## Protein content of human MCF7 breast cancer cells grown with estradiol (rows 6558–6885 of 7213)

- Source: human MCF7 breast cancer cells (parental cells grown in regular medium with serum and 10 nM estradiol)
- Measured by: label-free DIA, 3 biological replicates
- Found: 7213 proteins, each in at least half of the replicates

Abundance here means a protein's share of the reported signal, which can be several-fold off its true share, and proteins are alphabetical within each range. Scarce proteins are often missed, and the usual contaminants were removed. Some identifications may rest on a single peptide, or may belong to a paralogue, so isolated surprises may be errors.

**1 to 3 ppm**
Gene	Name
ABCA2	ATP-binding cassette sub-family A member 2
ABCC4	ATP-binding cassette sub-family C member 4
ABCG1	ATP-binding cassette sub-family G member 1
ABHD4	(Lyso)-N-acylphosphatidylethanolamine lipase
ABLIM3	Actin-binding LIM protein 3
ACBD7	Acyl-CoA-binding domain-containing protein 7
ACTN4	Alpha-actinin-4
ADCK5	Uncharacterized aarF domain-containing protein kinase 5
ADPRM	Manganese-dependent ADP-ribose/CDP-alcohol diphosphatase
AFTPH	Aftiphilin
AGAP1	Arf-GAP with GTPase, ANK repeat and PH domain-containing protein 1
AHDC1	Transcription factor Gibbin
AKR1C1	Aldo-keto reductase family 1 member C1
AKR1C3	Aldo-keto reductase family 1 member C3
AMACR	Alpha-methylacyl-CoA racemase
AMY2A/AMY2B	Pancreatic alpha-amylase
ANKHD1-EIF4EBP3	ANKHD1-EIF4EBP3 readthrough
ANKMY2	Ankyrin repeat and MYND domain-containing protein 2
ANTXR1	Anthrax toxin receptor 1
AREL1	Apoptosis-resistant E3 ubiquitin protein ligase 1
ARG2	Arginase-2, mitochondrial
ARHGAP11A	Rho GTPase-activating protein 11A
ARHGAP27	Rho GTPase-activating protein 27
ARHGEF18	Rho guanine nucleotide exchange factor 18
ASNSD1	Asparagine synthetase domain-containing protein 1
ASPHD1	Aspartate beta-hydroxylase domain-containing protein 1
ATF7	Cyclic AMP-dependent transcription factor ATF-7
ATG4A	Cysteine protease ATG4A
ATP6V0A4	V-type proton ATPase 116 kDa subunit a 4
ATXN1L	Ataxin-1-like
B3GNT2	N-acetyllactosaminide beta-1,3-N-acetylglucosaminyltransferase 2
B4GALT3	Beta-1,4-galactosyltransferase 3
B4GALT4	Beta-1,4-galactosyltransferase 4
BAHD1	Bromo adjacent homology domain-containing 1 protein
BCOR	BCL-6 corepressor
BIRC2	Baculoviral IAP repeat-containing protein 2
BMPR2	Bone morphogenetic protein receptor type-2
BNIP3	BCL2/adenovirus E1B 19 kDa protein-interacting protein 3
BRWD1	Bromodomain and WD repeat-containing protein 1
C6orf136	Uncharacterized protein C6orf136
C7orf25	UPF0415 protein C7orf25
CABIN1	Calcineurin-binding protein cabin-1
CACFD1	Calcium channel flower homolog
CADPS2	Calcium-dependent secretion activator 2
CAPN15	Calpain-15
CAV1	Caveolin-1
CBARP	Voltage-dependent calcium channel beta subunit-associated regulatory protein
CBFA2T3	Protein CBFA2T3
CCDC126	Coiled-coil domain-containing protein 126
CCDC174	Coiled-coil domain-containing protein 174
CCDC90B	Coiled-coil domain-containing protein 90B, mitochondrial
CCNA2	Cyclin-A2
CCNE2	G1/S-specific cyclin-E2
CD320	CD320 antigen
CDC25B	M-phase inducer phosphatase 2
CDR2L	Cerebellar degeneration-related protein 2-like
CENPE	Centromere-associated protein E
CENPV	Centromere protein V
CEP350	Centrosome-associated protein 350
CETN3	Centrin-3
CHPF2	Chondroitin sulfate glucuronyltransferase
CHSY1	Chondroitin sulfate synthase 1
CLMN	Calmin
CNEP1R1	Nuclear envelope phosphatase-regulatory subunit 1
CNST	Consortin
COL12A1	Collagen alpha-1(XII) chain
COL9A2	Collagen alpha-2(IX) chain
COMMD8	COMM domain-containing protein 8
COQ10A/COQ10B	Coenzyme Q-binding protein COQ10 homolog A, mitochondrial
COX14	Cytochrome c oxidase assembly protein COX14
CPEB2	Cytoplasmic polyadenylation element-binding protein 2
CPEB4	Cytoplasmic polyadenylation element-binding protein 4
CPNE2	Copine-2
CRELD1	Protein disulfide isomerase CRELD1
CRLF3	Cytokine receptor-like factor 3
CTNNAL1	Alpha-catulin
CUL9	Cullin-9
CYP1A1	Cytochrome P450 1A1
DAB2IP	Disabled homolog 2-interacting protein
DAPK3	Death-associated protein kinase 3
DCAF6	DDB1- and CUL4-associated factor 6
DDHD2	Triacylglycerol hydrolase DDHD2
DDX11L8/DDX12P/DDX11	Putative ATP-dependent DNA helicase DDX11-like protein 8
DEGS2	Sphingolipid delta(4)-desaturase/C4-monooxygenase DES2
DGUOK	Deoxyguanosine kinase, mitochondrial
DHRSX	Polyprenol dehydrogenase
DIS3L	DIS3-like exonuclease 1
DNMT3B	DNA (cytosine-5)-methyltransferase 3B
DOCK9	Dedicator of cytokinesis protein 9
DST	Dystonin
DTWD1	tRNA-uridine aminocarboxypropyltransferase 1
DTX3	Probable E3 ubiquitin-protein ligase DTX3
DYNC2H1	Cytoplasmic dynein 2 heavy chain 1
EFCAB14	EF-hand calcium-binding domain-containing protein 14
EFEMP1	EGF-containing fibulin-like extracellular matrix protein 1
EFNB1	Ephrin-B1
ELAPOR2	Endosome/lysosome-associated apoptosis and autophagy regulator family member 2
EML1	Echinoderm microtubule-associated protein-like 1
ENTPD5	Nucleoside diphosphate phosphatase ENTPD5
EPB41L4B	Band 4.1-like protein 4B
EPG5	Ectopic P granules protein 5 homolog
EXOG	Nuclease EXOG, mitochondrial
FABP6	Gastrotropin
FAM117B	Protein FAM117B
FAM185A	Protein FAM185A
FAM193B	Protein FAM193B
FAM221A	Protein FAM221A
FAM76B	Protein FAM76B
FAM8A1	Protein FAM8A1
FANCG	Fanconi anemia group G protein
FAS	Tumor necrosis factor receptor superfamily member 6
FBXL8	F-box/LRR-repeat protein 8
FBXO38	F-box only protein 38
FBXO6	F-box only protein 6
FBXW2	F-box/WD repeat-containing protein 2
FBXW5	F-box/WD repeat-containing protein 5
FBXW9	F-box/WD repeat-containing protein 9
FCHSD1	F-BAR and double SH3 domains protein 1
FER	Tyrosine-protein kinase Fer
FERRY3	Ferry endosomal RAB5 effector complex subunit 3
FIG4	Polyphosphoinositide phosphatase
FLYWCH1	FLYWCH-type zinc finger-containing protein 1
FNIP1	Folliculin-interacting protein 1
FPGT	Fucose-1-phosphate guanylyltransferase
FUT11	GDP-fucose protein O-fucosyltransferase 4
GALNT12	Polypeptide N-acetylgalactosaminyltransferase 12
GALNT4	Polypeptide N-acetylgalactosaminyltransferase 4
GAS2L1	GAS2-like protein 1
GATAD1	GATA zinc finger domain-containing protein 1
GINS3	DNA replication complex GINS protein PSF3
GPRC5C	G-protein coupled receptor family C group 5 member C
GRAMD1A	Protein Aster-A
HAUS6	HAUS augmin-like complex subunit 6
HDAC8	Histone deacetylase 8
HEBP2	Heme-binding protein 2
HLCS	Biotin--protein ligase
HPS5	BLOC-2 complex member HPS5
HYI	Putative hydroxypyruvate isomerase
ICE2	Little elongation complex subunit 2
ID1	DNA-binding protein inhibitor ID-1
IDS	Iduronate 2-sulfatase
IFIH1	Interferon-induced helicase C domain-containing protein 1
IFT140	Intraflagellar transport protein 140 homolog
IGFBP5	Insulin-like growth factor-binding protein 5
ING1	Inhibitor of growth protein 1
INPP5A	Inositol polyphosphate-5-phosphatase A
IQCB1	IQ calmodulin-binding motif-containing protein 1
IQSEC2	IQ motif and SEC7 domain-containing protein 2
ITPRID2	Protein ITPRID2
JOSD2	Josephin-2
KANSL1	KAT8 regulatory NSL complex subunit 1
KANSL2	KAT8 regulatory NSL complex subunit 2
KCNAB2	Voltage-gated potassium channel subunit beta-2
KHNYN	Protein KHNYN
LAMB2	Laminin subunit beta-2
LAMC1	Laminin subunit gamma-1
LEPROT	Leptin receptor gene-related protein
LRIF1	Ligand-dependent nuclear receptor-interacting factor 1
LRR1	Leucine-rich repeat protein 1
LRRC58	Leucine-rich repeat-containing protein 58
LRRC8D	Volume-regulated anion channel subunit LRRC8D
MAFG	Transcription factor MafG
MALT1	Mucosa-associated lymphoid tissue lymphoma translocation protein 1
MANBAL	Protein MANBAL
MAP3K11	Mitogen-activated protein kinase kinase kinase 11
MAP3K4	Mitogen-activated protein kinase kinase kinase 4
MAP3K6	Mitogen-activated protein kinase kinase kinase 6
MED13L	Mediator of RNA polymerase II transcription subunit 13-like
MEF2D	Myocyte-specific enhancer factor 2D
METTL6	tRNA N(3)-cytidine methyltransferase METTL6
METTL8	Methyltransferase-like protein
MFSD8	Major facilitator superfamily domain-containing protein 8
MICA	MHC class I polypeptide-related sequence A
MKNK1	MAP kinase-interacting serine/threonine-protein kinase 1
MOSPD1	Motile sperm domain-containing protein 1
MTHFR	Methylenetetrahydrofolate reductase (NADPH)
MUS81	Structure-specific endonuclease subunit MUS81
NBEA	Neurobeachin
NBEAL1	Neurobeachin-like protein 1
NDRG2	Protein NDRG2
NDRG4	Protein NDRG4
NHS	Actin remodeling regulator NHS
NINJ1	Ninjurin-1
NOVA1	RNA-binding protein Nova-1
NRP1	Neuropilin-1
NSRP1	Nuclear speckle splicing regulatory protein 1
NUDT18	8-oxo-dGDP phosphatase NUDT18
OAS2	2'-5'-oligoadenylate synthase 2
OGFOD2	2-oxoglutarate and iron-dependent oxygenase domain-containing protein 2
OLFML3	Olfactomedin-like protein 3
ORAI1	Calcium release-activated calcium channel protein 1
PAAT	ATPase PAAT
PAFAH2	Platelet-activating factor acetylhydrolase 2, cytoplasmic
PANK2	Pantothenate kinase 2, mitochondrial
PEA15	Astrocytic phosphoprotein PEA-15
PEAK1	Inactive tyrosine-protein kinase PEAK1
PEX7	Peroxisomal targeting signal 2 receptor
PGPEP1	Pyroglutamyl-peptidase 1
PHIP	PH-interacting protein
PHTF2	Protein PHTF2
PHYH	Phytanoyl-CoA dioxygenase, peroxisomal
PIK3CA	Phosphatidylinositol 4,5-bisphosphate 3-kinase catalytic subunit alpha isoform
PLEKHA4	Pleckstrin homology domain-containing family A member 4
PLEKHB2	Pleckstrin homology domain-containing family B member 2
PLEKHG2	Pleckstrin homology domain-containing family G member 2
PLPP2	Phospholipid phosphatase 2
PLXNA3	Plexin-A3
PNPLA8	Calcium-independent phospholipase A2-gamma
POFUT2	GDP-fucose protein O-fucosyltransferase 2
POLI	DNA polymerase iota
POMGNT1	Protein O-linked-mannose beta-1,2-N-acetylglucosaminyltransferase 1
POT1	Protection of telomeres protein 1
PPP1R12B	Protein phosphatase 1 regulatory subunit 12B
PPP1R15B	Protein phosphatase 1 regulatory subunit 15B
PRDM2	PR domain zinc finger protein 2
PRKCA	Protein kinase C alpha type
PROCR	Endothelial protein C receptor
PSTPIP2	Proline-serine-threonine phosphatase-interacting protein 2
PTPN14	Tyrosine-protein phosphatase non-receptor type 14
PTPN18	Tyrosine-protein phosphatase non-receptor type 18
PTPRA	Receptor-type tyrosine-protein phosphatase alpha
PTPRS	Receptor-type tyrosine-protein phosphatase S
RAB20	Ras-related protein Rab-20
RAB28	Ras-related protein Rab-28
RAB3IP	Rab-3A-interacting protein
RABEP2	Rab GTPase-binding effector protein 2
RANBP6	Ran-binding protein 6
RAPGEF1	Rap guanine nucleotide exchange factor 1
RASA2	Ras GTPase-activating protein 2
RASAL2	Ras GTPase-activating protein nGAP
RCN2	Reticulocalbin-2
RDH10	Retinol dehydrogenase 10
RFFL	E3 ubiquitin-protein ligase rififylin
RFXANK	DNA-binding protein RFXANK
RHBDF2	Inactive rhomboid protein 2
RMI1	RecQ-mediated genome instability protein 1
RMND5B	E3 ubiquitin-protein transferase RMND5B
RNF123	E3 ubiquitin-protein ligase RNF123
RNF168	E3 ubiquitin-protein ligase RNF168
RNF170	E3 ubiquitin-protein ligase RNF170
SAMD12	Sterile alpha motif domain-containing protein 12
SCAI	Protein SCAI
SETD1B	Histone-lysine N-methyltransferase SETD1B
SGO1	Shugoshin 1
SGSM3	Small G protein signaling modulator 3
SH3YL1	SH3 domain-containing YSC84-like protein 1
SIDT2	SID1 transmembrane family member 2
SINHCAF	SIN3-HDAC complex-associated factor
SIPA1L1	Signal-induced proliferation-associated 1-like protein 1
SLC2A8	Solute carrier family 2, facilitated glucose transporter member 8
SLC38A10	Solute carrier family 38 member 10
SLC39A9	Zinc transporter ZIP9
SLC41A3	Solute carrier family 41 member 3
SLC9A7	Sodium/hydrogen exchanger 7
SMPD1	Sphingomyelin phosphodiesterase
SMPD2	Sphingomyelin phosphodiesterase 2
SMURF2	E3 ubiquitin-protein ligase SMURF2
SNAPC1	snRNA-activating protein complex subunit 1
SNCG	Gamma-synuclein
SNRNP48	U11/U12 small nuclear ribonucleoprotein 48 kDa protein
SNX14	Sorting nexin-14
SPC24	Kinetochore protein Spc24
SRCIN1	SRC kinase signaling inhibitor 1
SS18L1	Calcium-responsive transactivator
SSX2IP	Afadin- and alpha-actinin-binding protein
STARD3	StAR-related lipid transfer protein 3
STBD1	Starch-binding domain-containing protein 1
STMP1/CEP85L	Short transmembrane mitochondrial protein 1
SVBP	Small vasohibin-binding protein
SYNGR3	Synaptogyrin-3
SYTL5	Synaptotagmin-like protein 5
TAF11	Transcription initiation factor TFIID subunit 11
TBC1D2	TBC1 domain family member 2A
TBCK	TBC domain-containing protein kinase-like protein
TC2N	Tandem C2 domains nuclear protein
TDRD1	Tudor domain-containing protein 1
TEAD3	Transcriptional enhancer factor TEF-5
TEAD4	Transcriptional enhancer factor TEF-3
TFAP2A/TFAP2E/TFAP2B	Transcription factor AP-2-alpha
TIMM10	Mitochondrial import inner membrane translocase subunit Tim10
TLK1	Serine/threonine-protein kinase tousled-like 1
TM2D3	TM2 domain-containing protein 3
TMC4	Transmembrane channel-like protein
TMEM132A	Transmembrane protein 132A
TMOD2	Tropomodulin-2
TMPPE	Transmembrane protein with metallophosphoesterase domain
TNRC18	Trinucleotide repeat-containing gene 18 protein
TNS2	Tensin-2
TRPM7	Transient receptor potential cation channel subfamily M member 7
TSC1	Hamartin
TTC39B	Tetratricopeptide repeat protein 39B
TTC9	Tetratricopeptide repeat protein 9A
TTYH3	Protein tweety homolog 3
TUBGCP6	Gamma-tubulin complex component 6
TUSC1	Tumor suppressor candidate gene 1 protein
TXNDC16	Thioredoxin domain-containing protein 16
UBE2Q2	Ubiquitin-conjugating enzyme E2 Q2
UNC13B	Protein unc-13 homolog B
UQCRH	Cytochrome b-c1 complex subunit 6, mitochondrial
UTRN	Utrophin
VAT1L	Synaptic vesicle membrane protein VAT-1 homolog-like
VGLL4	Transcription cofactor vestigial-like protein 4
VPS26C	Vacuolar protein sorting-associated protein 26C
WDR24	GATOR2 complex protein WDR24
WDTC1	WD and tetratricopeptide repeats protein 1
WHR1	Winged helix repair factor 1
WLS	Protein wntless homolog
WWC1	Protein KIBRA
WWTR1	WW domain-containing transcription regulator protein 1
ZBTB33	Transcriptional regulator Kaiso
ZDHHC7	Palmitoyltransferase ZDHHC7
ZFP62	Zinc finger protein 62 homolog
ZKSCAN1	Zinc finger protein with KRAB and SCAN domains 1
ZNF131	Zinc finger protein 131
ZNF22	Zinc finger protein 22
ZNF335	Zinc finger protein 335
ZNF362	Zinc finger protein 362
ZNF385B	Zinc finger protein 385B
ZNF414	Zinc finger protein 414
ZNF444	Zinc finger protein 444
ZNF460	Zinc finger protein 460
ZNF639	Zinc finger protein 639
ZNF652	Zinc finger protein 652
ZNF672	Zinc finger protein 672
ZNF689	Zinc finger protein 689
ZNF691	Zinc finger protein 691
ZNF732	Zinc finger protein 732
ZNF740	Zinc finger protein 740